## Chlamydomonas reinhardtii ABC transporter domain-containing protein (CHLRE_11g467781v5)

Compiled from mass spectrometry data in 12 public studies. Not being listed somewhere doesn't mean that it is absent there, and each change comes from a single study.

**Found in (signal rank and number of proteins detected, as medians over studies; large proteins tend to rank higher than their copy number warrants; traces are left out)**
cultured cells [#1100 of 2700 (10 studies, middle half 770 to 1200)]

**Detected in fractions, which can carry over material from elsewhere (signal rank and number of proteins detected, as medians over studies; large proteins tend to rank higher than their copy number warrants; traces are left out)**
cilia [#26 of 1100 (1 study)]
cultured cells, membranes [#240 of 1800 (1 study)]

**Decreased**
very low CO2 (24 h) vs high CO2, in wild type, in Chlamydomonas reinhardtii CC-4349 cells grown photoautotrophically: 2.2× (n=6)
very low CO2 (24 h) vs high CO2, in CP12 deletion mutant, in Chlamydomonas reinhardtii CC-4349 cells grown photoautotrophically: 3× (n=6)